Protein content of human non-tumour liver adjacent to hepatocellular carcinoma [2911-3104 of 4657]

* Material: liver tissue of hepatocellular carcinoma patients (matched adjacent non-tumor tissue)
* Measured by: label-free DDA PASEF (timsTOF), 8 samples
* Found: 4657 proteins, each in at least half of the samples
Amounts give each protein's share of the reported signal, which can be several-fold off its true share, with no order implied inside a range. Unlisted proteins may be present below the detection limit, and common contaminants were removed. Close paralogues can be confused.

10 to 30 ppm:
Gene	Protein name
ABHD11	sn-1-specific diacylglycerol lipase ABHD11
ABRAXAS2	BRISC complex subunit Abraxas 2
ACOT7	Cytosolic acyl coenzyme A thioester hydrolase
ACTL6A	Actin-like protein 6A
ADGRE5	Adhesion G protein-coupled receptor E5
AKT2	RAC-beta serine/threonine-protein kinase
ANP32E	Acidic leucine-rich nuclear phosphoprotein 32 family member E
ARFGAP2	ADP-ribosylation factor GTPase-activating protein 2
ARFGEF1	Brefeldin A-inhibited guanine nucleotide-exchange protein 1
ARHGAP17	Rho GTPase-activating protein 17
ASPSCR1	Tether containing UBX domain for GLUT4
ATG7	Ubiquitin-like modifier-activating enzyme ATG7
ATRN	Attractin
BCAS2	Pre-mRNA-splicing factor SPF27
BRK1	Protein BRICK1
BST1	ADP-ribosyl cyclase/cyclic ADP-ribose hydrolase 2
C11orf68	UPF0696 protein C11orf68
C4BPB	C4b-binding protein beta chain
CAMK1	Calcium/calmodulin-dependent protein kinase type 1
CAP2	Adenylyl cyclase-associated protein 2
CASP6	Caspase-6
CASP8	Caspase-8
CCDC51	Mitochondrial potassium channel
CCDC6	Coiled-coil domain-containing protein 6
CD2AP	CD2-associated protein
CD46	Membrane cofactor protein
CEP250	Centrosome-associated protein CEP250
CHMP4A	Charged multivesicular body protein 4a
CIAPIN1	Anamorsin
CNNM3	Metal transporter CNNM3
COMMD10	COMM domain-containing protein 10
COX7B	Cytochrome c oxidase subunit 7B, mitochondrial
CRELD1	Protein disulfide isomerase CRELD1
CRYAB	Alpha-crystallin B chain
CSNK2A2	Casein kinase II subunit alpha'
CXADR	Coxsackievirus and adenovirus receptor
D2HGDH	D-2-hydroxyglutarate dehydrogenase, mitochondrial
DAP3	Small ribosomal subunit protein mS29
DDX60	Probable ATP-dependent RNA helicase DDX60
DENND10	DENN domain-containing protein 10
DEPTOR	DEP domain-containing mTOR-interacting protein
DERL2	Derlin-2
DNAJC8	DnaJ homolog subfamily C member 8
DNASE2	Deoxyribonuclease-2-alpha
DRG2	Developmentally-regulated GTP-binding protein 2
EFR3A	Protein EFR3 homolog A
EIF2B2	Translation initiation factor eIF2B subunit beta
ELMO1	Engulfment and cell motility protein 1
ELMO2	Engulfment and cell motility protein 2
EMC3	ER membrane protein complex subunit 3
ENAH	Protein enabled homolog
ENTPD1	Ectonucleoside triphosphate diphosphohydrolase 1
EPX	Eosinophil peroxidase
EXOC5	Exocyst complex component 5
FAM114A2	Protein FAM114A2
FAM98A	Protein FAM98A
FAS	Tumor necrosis factor receptor superfamily member 6
FBXO22	F-box only protein 22
FCHO2	F-BAR domain only protein 2
FCN3	Ficolin-3
FCSK	L-fucose kinase
FHIT	Bis(5'-adenosyl)-triphosphatase
FMC1	Protein FMC1 homolog
FN3KRP	Ketosamine-3-kinase
G3BP2	Ras GTPase-activating protein-binding protein 2
GAPVD1	GTPase-activating protein and VPS9 domain-containing protein 1
GCKR	Glucokinase regulatory protein
GJB1	Gap junction beta-1 protein
GLS	Glutaminase kidney isoform, mitochondrial
GLTP	Glycolipid transfer protein
GNL1	Guanine nucleotide-binding protein-like 1
GOSR1	Golgi SNAP receptor complex member 1
GSTM2	Glutathione S-transferase Mu 2
GTPBP3	5-taurinomethyluridine-[tRNA] synthase subunit GTPB3, mitochondrial
GYS1	Glycogen [starch] synthase, muscle
HABP2	Factor VII-activating protease
HBS1L	HBS1-like protein
HLA-E	HLA class I histocompatibility antigen, alpha chain E
HLA-H	Putative HLA class I histocompatibility antigen, alpha chain H
HMCN1	Hemicentin-1
HNRNPLL	Heterogeneous nuclear ribonucleoprotein L-like
HRAS	GTPase HRas
IFIT5	Interferon-induced protein with tetratricopeptide repeats 5
IFT25	Intraflagellar transport protein 25 homolog
IGFALS	Insulin-like growth factor-binding protein complex acid labile subunit
IL16	Pro-interleukin-16
INTS3	Integrator complex subunit 3
IPO4	Importin-4
IRF2BP2	Interferon regulatory factor 2-binding protein 2
ITGA6	Integrin alpha-6
ITPRID2	Protein ITPRID2
KIAA0319L	Dyslexia-associated protein KIAA0319-like protein
LARS2	Leucine--tRNA ligase, mitochondrial
LCLAT1	Lysocardiolipin acyltransferase 1
LILRB5	Leukocyte immunoglobulin-like receptor subfamily B member 5
LPGAT1	Acyl-CoA:lysophosphatidylglycerol acyltransferase 1
LRG1	Leucine-rich alpha-2-glycoprotein
LSM3	U6 snRNA-associated Sm-like protein LSm3
LSM4	U6 snRNA-associated Sm-like protein LSm4
LUC7L3	Luc7-like protein 3
MAN2B2	Epididymis-specific alpha-mannosidase
MAPK14	Mitogen-activated protein kinase 14
MAPRE2	Microtubule-associated protein RP/EB family member 2
MARCO	Macrophage receptor MARCO
MASP1	Mannan-binding lectin serine protease 1
MCAM	Cell surface glycoprotein MUC18
MECR	Enoyl-[acyl-carrier-protein] reductase, mitochondrial
MINPP1	Multiple inositol polyphosphate phosphatase 1
MMP9	Matrix metalloproteinase-9
MON2	Protein MON2 homolog
MRC2	C-type mannose receptor 2
MRPL12	Large ribosomal subunit protein bL12m
MRPL44	Large ribosomal subunit protein mL44
MRPS7	Small ribosomal subunit protein uS7m
MTM1	Myotubularin
MXRA7	Matrix-remodeling-associated protein 7
MYCBP	c-Myc-binding protein
NAA10	N-alpha-acetyltransferase 10
NCALD	Neurocalcin-delta
NGFR	Tumor necrosis factor receptor superfamily member 16
NIPSNAP2	Protein NipSnap homolog 2
NUP107	Nuclear pore complex protein Nup107
NUP133	Nuclear pore complex protein Nup133
NUP50	Nuclear pore complex protein Nup50
OCLN	Occludin
OMA1	Metalloendopeptidase OMA1, mitochondrial
OSBPL11	Oxysterol-binding protein-related protein 11
OSBPL9	Oxysterol-binding protein-related protein 9
PANK4	4'-phosphopantetheine phosphatase
PDE12	2',5'-phosphodiesterase 12
PDLIM3	PDZ and LIM domain protein 3
PEX11A	Peroxisomal membrane protein 11A
PFKM	ATP-dependent 6-phosphofructokinase, muscle type
PHF5A	PHD finger-like domain-containing protein 5A
PHPT1	14 kDa phosphohistidine phosphatase
PLEKHA6	Pleckstrin homology domain-containing family A member 6
PNN	Pinin
POGLUT3	Protein O-glucosyltransferase 3
POLR2B	DNA-directed RNA polymerase II subunit RPB2
POLR2H	DNA-directed RNA polymerases I, II, and III subunit RPABC3
PPIL1	Peptidyl-prolyl cis-trans isomerase-like 1
PPP2R5D	Serine/threonine-protein phosphatase 2A 56 kDa regulatory subunit delta isoform
PRG2	Bone marrow proteoglycan
PRKG1	cGMP-dependent protein kinase 1
PRPF31	U4/U6 small nuclear ribonucleoprotein Prp31
PSPC1	Paraspeckle component 1
PTBP3	Polypyrimidine tract-binding protein 3
RAB3GAP1	Rab3 GTPase-activating protein catalytic subunit
RAB5A	Ras-related protein Rab-5A
RAB9A	Ras-related protein Rab-9A
RBX1	E3 ubiquitin-protein ligase RBX1
RNF40	E3 ubiquitin-protein ligase BRE1B
RPS4Y1	Small ribosomal subunit protein eS4, Y isoform 1
S100A12	Protein S100-A12
SAA4	Serum amyloid A-4 protein
SEC16B	Protein transport protein Sec16B
SERPINB8	Serpin B8
SIGLEC1	Sialoadhesin
SIRT2	NAD-dependent protein deacetylase sirtuin-2
SLC25A12	Electrogenic aspartate/glutamate antiporter SLC25A12, mitochondrial
SLC27A4	Long-chain fatty acid transport protein 4
SLC30A7	Zinc transporter 7
SLC31A1	High affinity copper uptake protein 1
SLC35A3	UDP-N-acetylglucosamine transporter
SLC35D1	Nucleotide sugar transporter SLC35D1
SLC44A2	Choline transporter-like protein 2
SLTM	SAFB-like transcription modulator
SNF8	Vacuolar-sorting protein SNF8
SOWAHC	Ankyrin repeat domain-containing protein SOWAHC
SRM	Spermidine synthase
STAM	Signal transducing adapter molecule 1
STAT6	Signal transducer and activator of transcription 6
SUPT6H	Transcription elongation factor SPT6
SVIL	Supervillin
TBK1	Serine/threonine-protein kinase TBK1
TJP3	Tight junction protein ZO-3
TMEM192	Transmembrane protein 192
TMEM245	Transmembrane protein 245
TMEM256	Transmembrane protein 256
TMUB1	Transmembrane and ubiquitin-like domain-containing protein 1
TOM1L1	TOM1-like protein 1
TOR1A	Torsin-1A
TP53I3	Quinone oxidoreductase PIG3
TRA2B	Transformer-2 protein homolog beta
TRIOBP	TRIO and F-actin-binding protein
TRMT112	Multifunctional methyltransferase subunit TRM112-like protein
UCHL1	Ubiquitin carboxyl-terminal hydrolase isozyme L1
UQCC1	Ubiquinol-cytochrome c reductase complex assembly factor 1
VAMP7	Vesicle-associated membrane protein 7
VAMP8	Vesicle-associated membrane protein 8
VKORC1L1	Vitamin K epoxide reductase complex subunit 1-like protein 1
VTI1B	Vesicle transport through interaction with t-SNAREs homolog 1B
WDR91	WD repeat-containing protein 91
ZC3H15	Zinc finger CCCH domain-containing protein 15